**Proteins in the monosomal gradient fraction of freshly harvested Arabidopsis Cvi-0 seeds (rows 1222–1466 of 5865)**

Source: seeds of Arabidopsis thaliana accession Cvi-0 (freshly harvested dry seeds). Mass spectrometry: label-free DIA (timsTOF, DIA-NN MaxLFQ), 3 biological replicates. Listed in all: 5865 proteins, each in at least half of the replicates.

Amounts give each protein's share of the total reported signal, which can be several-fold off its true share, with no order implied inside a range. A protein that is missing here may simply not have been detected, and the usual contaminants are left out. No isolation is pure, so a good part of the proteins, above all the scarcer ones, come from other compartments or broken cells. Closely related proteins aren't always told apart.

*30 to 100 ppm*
Gene name	Name	Known location
2ODDC23.1	Homoarginine-6-hydroxylase 2-ODD-C23.1	cytoplasm and cytosol
ACA8	Calcium-transporting ATPase 8, plasma membrane-type	cell membrane
ACLA-1	ATP-citrate synthase alpha chain protein 1	cytoplasm and cytosol
ACLA-3	ATP-citrate synthase alpha chain protein 3	cytoplasm and cytosol
ACX3	Acyl-coenzyme A oxidase 3, peroxisomal	peroxisome
ADF2	Actin-depolymerizing factor 2	cytoplasm and cytoskeleton
AILP1	Aluminum induced protein with YGL and LRDR motifs	
ALDH3H1	Aldehyde dehydrogenase family 3 member H1	
APXT	L-ascorbate peroxidase T, chloroplastic	plastid and chloroplast
ARAD1	Probable arabinosyltransferase ARAD1	Golgi
ASD2	Alpha-L-arabinofuranosidase 2	secreted and extracellular space
ASE1/ASE2	Amidophosphoribosyltransferase 1, chloroplastic	plastid and chloroplast
ASE2	Amidophosphoribosyltransferase 2, chloroplastic	plastid and chloroplast
At1g07750	At1g07750/F24B9_13	
At1g08050	T6D22.13	
At1g09490	At1g09490/F14J9_15	
At1g15230	At1g15230/F9L1_18	
At1g21440	At1g21440	
At1g22430	Alcohol dehydrogenase-like 1	cytoplasm
At1g23430	Peptidase C15, pyroglutamyl peptidase I-like protein	
At1g30230	Elongation factor 1-delta 1	
At1g31130	F28K20.6 protein	
At1g32060	Phosphoribulokinase, chloroplastic	plastid and chloroplast
At1g36050	Endoplasmic reticulum vesicle transporter protein	
At1g69460	Transmembrane emp24 domain-containing protein p24delta10	endoplasmic reticulum and Golgi
At1g78780	Pathogenesis-related family protein	
At2g02400	NAD(P)-binding Rossmann-fold superfamily protein	
At2g17340	Damage-control phosphatase At2g17340	
At2g19940	Probable N-acetyl-gamma-glutamyl-phosphate reductase, chloroplastic	plastid and chloroplast
At2g25280	AmmeMemoRadiSam system protein B	
At2g27730	Uncharacterized protein At2g27730, mitochondrial	mitochondrion
At2g27890	At2g27890	
At2g33255	Haloacid dehalogenase-like hydrolase domain-containing protein At2g33255	
At2g34460	Uncharacterized protein At2g34460, chloroplastic	plastid and chloroplast
At2g38710	Uncharacterized protein At2g38710	
At2g40290	Eukaryotic translation initiation factor 2 subunit alpha homolog	
AT2G41150.1	Plant/protein	
At2g44770	ELMO/CED-12 family protein	
At3g02900	Low-density receptor-like protein	
At3g05280	Protein YIP	
At3g08740	Elongation factor P (EF-P) family protein	
At3g08943	ARM repeat superfamily protein	
At3g12260	NADH dehydrogenase [ubiquinone] 1 alpha subcomplex subunit 6	mitochondrion
At3g26720	Alpha-mannosidase At3g26720	
At3g57890	TBCC domain-containing protein 1	
At3g58610	Ketol-acid reductoisomerase, chloroplastic	plastid and chloroplast
At3g61260	Uncharacterized protein At3g61260	cell membrane
At4g01870	TolB protein-like protein	
At4g01897	At4g01897	
At4g02340	soluble epoxide hydrolase	
At4g12590	ER membrane protein complex subunit 3	
At4g18465	Probable pre-mRNA-splicing factor ATP-dependent RNA helicase DEAH9	
At4g29120	Probable 3-hydroxyisobutyrate dehydrogenase-like 1, mitochondrial	mitochondrion
At4g37550	Acetamidase/Formamidase family protein	
At5g03820	GDSL esterase/lipase At5g03820	secreted
At5g08530	NADH dehydrogenase [ubiquinone] flavoprotein 1, mitochondrial	mitochondrion
At5g11560	ER membrane protein complex subunit 1	
At5g11680	Classical AGP protein	
At5g11900	Translation machinery-associated protein 22	
At5g19150	ATP-dependent (S)-NAD(P)H-hydrate dehydratase	plastid and chloroplast
At5g38830	Cysteine--tRNA ligase 2, cytoplasmic	cytoplasm and cytosol
At5g42765	Plasma membrane fusion protein	
At5g44360	Berberine bridge enzyme-like 23	secreted and cell wall
At5g47030	ATP synthase subunit delta', mitochondrial	mitochondrion
At5g58330	Malate dehydrogenase [NADP], chloroplastic	plastid and chloroplast
At5g61510	Probable quinone oxidoreductase	
At5g64030	Probable methyltransferase PMT26	Golgi
BCCP2	Biotin carboxyl carrier protein of acetyl-CoA carboxylase 2, chloroplastic	plastid and chloroplast
BETAB-AD	Beta-adaptin-like protein B	Golgi and cytoplasmic vesicle
BGAL2	Beta-galactosidase 2	secreted and extracellular space
BRR2A	DExH-box ATP-dependent RNA helicase DExH12	nucleus
C/VIF1	Cell wall / vacuolar inhibitor of fructosidase 1	vacuole
CAD4	Cinnamyl alcohol dehydrogenase 4	
CAP1	Cyclase-associated protein 1	
CAS1	Cycloartenol synthase	
CDC48D	Cell division control protein 48 homolog D	nucleus and cytoplasm
CDC48E/CDC48D	Cell division control protein 48 homolog E	nucleus and cytoplasm
CLPP4	ATP-dependent Clp protease proteolytic subunit 4, chloroplastic	plastid and chloroplast
CLPP5	ATP-dependent Clp protease proteolytic subunit 5, chloroplastic	plastid and chloroplast
CLPR4	ATP-dependent Clp protease proteolytic subunit-related protein 4, chloroplastic	plastid and chloroplast
CLSC5	Probable methyltransferase At1g29790	Golgi
CML20	Probable calcium-binding protein CML20	
CML27	Probable calcium-binding protein CML27	
COQ9	Ubiquinone biosynthesis protein	
COV1	Protein CONTINUOUS VASCULAR RING 1	membrane
COX5B-1	Cytochrome c oxidase subunit 5b-1, mitochondrial	mitochondrion
CPX1	Coproporphyrinogen-III oxidase 1, chloroplastic	plastid and chloroplast
CUL1	Cullin-1	nucleus and cytoplasm
CYFBP	Fructose-1,6-bisphosphatase, cytosolic	cytoplasm and nucleus
CYN	Cyanate hydratase	
CYP20-1	Peptidyl-prolyl cis-trans isomerase CYP20-1	endoplasmic reticulum and secreted
CYP714A1	Cytochrome P450 714A1	endoplasmic reticulum
DAP1	AT5g60160/f15l12_20	
DER1	Derlin-1	endoplasmic reticulum
DIT2-1	Dicarboxylate transporter 2.1, chloroplastic	plastid and chloroplast
DJ1D	Protein DJ-1 homolog D	
dl3250c	AT4g14420/dl3250c	
DL4005W	Dynein light chain	
DPE2	4-alpha-glucanotransferase DPE2	cytoplasm and cytosol
E1 ALPHA	Pyruvate dehydrogenase E1 component subunit alpha-1, mitochondrial	mitochondrion
ECHIA	Probable enoyl-CoA hydratase 1, peroxisomal	peroxisome
EIF(ISO)4G1	Eukaryotic translation initiation factor isoform 4G-1	
EIF2	protein-synthesizing GTPase	
EIF4B2	Eukaryotic translation initiation factor 4B2	nucleus
EMB1027	Arginine--tRNA ligase, chloroplastic/mitochondrial	plastid and chloroplast
EMB2742	CTP synthase	
ENODL13	Early nodulin-like protein 13	cell membrane
EXO70A1	Exocyst complex component EXO70A1	cytoplasm and cytosol
EXPA15	Expansin-A15	secreted and cell wall
EXPB1	Expansin-B1	secreted and cell wall
F21O3.19	2Fe-2S ferredoxin-like superfamily protein	
F27H5_130	Palmitoyl-protein thioesterase 1	
FER4	Ferritin-4, chloroplastic	plastid and chloroplast
FEY	Dehydrogenase/reductase SDR family member FEY	
FKBP13	Peptidyl-prolyl cis-trans isomerase FKBP13, chloroplastic	plastid and chloroplast
FTSH8	ATP-dependent zinc metalloprotease FTSH 8, chloroplastic	plastid and chloroplast
G6PD5	Glucose-6-phosphate 1-dehydrogenase 5, cytoplasmic	cytoplasm and cytosol
GDI1	Guanosine nucleotide diphosphate dissociation inhibitor 1	
GDI2	Guanosine nucleotide diphosphate dissociation inhibitor 2	
GLTP1	Glycolipid transfer protein 1	
GLU2	Ferredoxin-dependent glutamate synthase 2, chloroplastic	plastid and chloroplast
GLX2-2	Hydroxyacylglutathione hydrolase cytoplasmic	cytoplasm
GLYI8	Expressed protein	
GNAT8	GCN5-related N-acetyltransferase 8	cytoplasm and nucleus
GRF4	14-3-3-like protein GF14 phi	nucleus and cytoplasm
GRXS16	Bifunctional monothiol glutaredoxin-S16, chloroplastic	plastid and chloroplast
GSDA	Guanosine deaminase	cytoplasm and nucleus
GYRBM/GYRBC	DNA gyrase subunit B, mitochondrial	mitochondrion
HEXO3	Beta-hexosaminidase 3	cell membrane
HSP17.6C/HSP17.4A	17.6 kDa class I heat shock protein 3	cytoplasm
HSP70-1	Heat shock 70 kDa protein 1	cytoplasm and cytosol
HSP70-2	Heat shock 70 kDa protein 2	cytoplasm and cytosol
HSP90-5	Heat shock protein 90-5, chloroplastic	plastid and chloroplast
HST1	Protein HASTY 1	nucleus
IPS1/IPS2	Inositol-3-phosphate synthase isozyme 1	cytoplasm and cytosol
IPUT1	Inositol phosphorylceramide glucuronosyltransferase 1	Golgi
ISPD	2-C-methyl-D-erythritol 4-phosphate cytidylyltransferase, chloroplastic	plastid and chloroplast
LCB1	Long chain base biosynthesis protein 1	endoplasmic reticulum
LGALDH	L-galactose dehydrogenase	
LHCB1.3	Chlorophyll a-b binding protein 1, chloroplastic	plastid and chloroplast
LHCB5	Chlorophyll a-b binding protein CP26, chloroplastic	plastid and chloroplast
MAH20.13	Pyruvate kinase	
MDB19.5	Alpha/beta-Hydrolases superfamily protein	
METK3	S-adenosylmethionine synthase 3	cytoplasm
METK4	S-adenosylmethionine synthase 4	cytoplasm
MMT1	Methionine S-methyltransferase	cytoplasm
MOP10.2	AT5g05480/MOP10_2	
MQJ2.6	Cinnamoyl-CoA reductase-like protein	
MTK	Methylthioribose kinase	
MUSE7	28 kDa heat/acid-stable phosphoprotein-like protein	
MWD9.26	Alpha/beta-Hydrolases superfamily protein	
NAA15	N-terminal acetyltransferase A complex auxiliary subunit NAA15	
NDB1	External alternative NAD(P)H-ubiquinone oxidoreductase B1, mitochondrial	mitochondrion and peroxisome
NIG	At4g13350	
NOT1	Transcription regulator	
NOT10	AT5g35440/MOK9_2	
NQR	ARP protein (REF)	
NUP50A	Nuclear pore complex protein NUP50A	nucleus and nucleoplasm
OASB	Cysteine synthase, chloroplastic/chromoplastic	plastid and chloroplast
OBAP1B	Oil body-associated protein 1B	
OMT1	Flavone 3'-O-methyltransferase 1	cytoplasm and nucleus
OSCA3.1	Hyperosmolality-gated Ca2+ permeable channel 3.1	membrane
PA200	Proteasome activator subunit 4	
PAB2	Polyadenylate-binding protein 2	cytoplasm and nucleus
PAB8	Polyadenylate-binding protein 8	cytoplasm and nucleus
PAD1	Proteasome subunit alpha type-7-A	cytoplasm and nucleus
PAP1	Probable plastid-lipid-associated protein 1, chloroplastic	plastid and chloroplast
PCK1	Phosphoenolpyruvate carboxykinase (ATP) 1	cytoplasm
PCK2/PCK1	Phosphoenolpyruvate carboxykinase (ATP) 2	cytoplasm
PDC1	Pyruvate decarboxylase 1	
PDCD5	Double-stranded DNA-binding family protein	
PDIL1-3	Protein disulfide isomerase-like 1-3	endoplasmic reticulum
PDIL1-6	Protein disulfide isomerase-like 1-6	endoplasmic reticulum
PDL2	Pterin-4-alpha-carbinolamine dehydratase 2, mitochondrial	mitochondrion
PEN6	Seco-amyrin synthase	
PFK3/PFK7	ATP-dependent 6-phosphofructokinase 3	cytoplasm
PKP2	Plastidial pyruvate kinase 2	plastid and chloroplast
PLDALPHA2	Phospholipase D alpha 2	cytoplasm and membrane
PLP3	Patatin-like protein 3	cytoplasm
PME32	Probable pectinesterase/pectinesterase inhibitor 32	secreted and cell wall
PMES	Protein phosphatase methylesterase 1	
PRS1/PRS2	Ribose-phosphate pyrophosphokinase 1, chloroplastic	plastid and chloroplast
psaB	Photosystem I P700 chlorophyll a apoprotein A2	plastid and chloroplast
PSBQ1	Oxygen-evolving enhancer protein 3-1, chloroplastic	plastid and chloroplast
PSL5	Probable glucan 1,3-alpha-glucosidase	endoplasmic reticulum
PTEN2A	Phosphatidylinositol 3,4,5-trisphosphate 3-phosphatase and protein-tyrosine-phosphatase PTEN2A	
PURA	Adenylosuccinate synthetase, chloroplastic	plastid and chloroplast
PUX10	Plant UBX domain-containing protein 10	
PYRD	Dihydroorotate dehydrogenase (quinone), mitochondrial	mitochondrion
QUA3	Probable pectin methyltransferase QUA3	Golgi
RACK1B/RACK1C	Small ribosomal subunit protein RACK1y	
RANGAP1	RAN GTPase-activating protein 1	cytoplasm and nucleus
RCCR	Red chlorophyll catabolite reductase, chloroplastic	plastid and chloroplast
RD2	Adenine nucleotide alpha hydrolases-like superfamily protein	
RPL10	Large ribosomal subunit protein uL10c	plastid and chloroplast
RPL18	Large ribosomal subunit protein uL18c	plastid and chloroplast
RPL27	Large ribosomal subunit protein bL27c	plastid and chloroplast
RPN3B	26S proteasome non-ATPase regulatory subunit 3 homolog B	
RPP2C	Large ribosomal subunit protein P2x	
RPS13B	Small ribosomal subunit protein uS15y	
RPS2A/RPS2B	Small ribosomal subunit protein uS5z	
RRA2	Arabinosyltransferase RRA2	Golgi
RTNLB4	Reticulon-like protein B4	endoplasmic reticulum
S-ACP-DES1	Stearoyl-[acyl-carrier-protein] 9-desaturase 1, chloroplastic	plastid and chloroplast
SAP1	Eukaryotic aspartyl protease family protein	
SBT1.8	Subtilisin-like protease SBT1.8	secreted
SEC8	Exocyst complex component SEC8	cytoplasm and cytosol
SERGT1	Peptidyl serine alpha-galactosyltransferase	endoplasmic reticulum
SKS4	At4g22010	
SMT2	24-methylenesterol C-methyltransferase 2	
SSL12	Protein STRICTOSIDINE SYNTHASE-LIKE 12	vacuole
SSL5	Protein STRICTOSIDINE SYNTHASE-LIKE 5	vacuole
STR18	Thiosulfate sulfurtransferase 18	cytoplasm
STR9	Rhodanese-like domain-containing protein 9, chloroplastic	plastid and chloroplast
SWIB4	At3g03590	
SYP121	Syntaxin-121	cell membrane and Golgi
T22K7_10	Nicalin	
T8M16_80	AT3g56750/T8M16_80	
TBL2	Protein trichome birefringence-like 2	membrane
TIC55	Protein TIC 55, chloroplastic	plastid and chloroplast
TIF3H1	Eukaryotic translation initiation factor 3 subunit H	cytoplasm
TMN4	Transmembrane 9 superfamily member 4	endosome membrane and Golgi
TMN9	Transmembrane 9 superfamily member 9	endosome membrane and Golgi
TOL1	TOM1-like protein 1	membrane
TPT	Triose phosphate/phosphate translocator TPT, chloroplastic	plastid and chloroplast
TRM4	LONGIFOLIA protein	
TRN1	Transportin-1	cytoplasm and nucleus
TRX4	Thioredoxin H4	cytoplasm
TRX5	Thioredoxin H5	cytoplasm
TSBTYPE2	tryptophan synthase	
TT10	Laccase-15	secreted and extracellular space
UAH	Ureidoglycolate hydrolase	endoplasmic reticulum
UBA2	Ubiquitin-activating enzyme E1 2	
UBP14	Ubiquitin carboxyl-terminal hydrolase 14	
UEV1C	Ubiquitin-conjugating enzyme E2 variant 1C	
UFD1		
UPL1/UPL2	E3 ubiquitin-protein ligase UPL1	
UUAT1	UDP-URONIC ACID TRANSPORTER 1	Golgi
UXS1	UDP-glucuronic acid decarboxylase 1	Golgi
UXS3	UDP-glucuronic acid decarboxylase 3	cytoplasm
VCS	Enhancer of mRNA-decapping protein 4	cytoplasm and p-body
VHA-d2/VHA-d1	V-type proton ATPase subunit d2	vacuole
VIP3	WD repeat-containing protein VIP3	nucleus and cytoplasm
WPP2	WPP domain-containing protein 2	nucleus and cytoplasm
XPO1B	Protein EXPORTIN 1B	nucleus and nuclear pore complex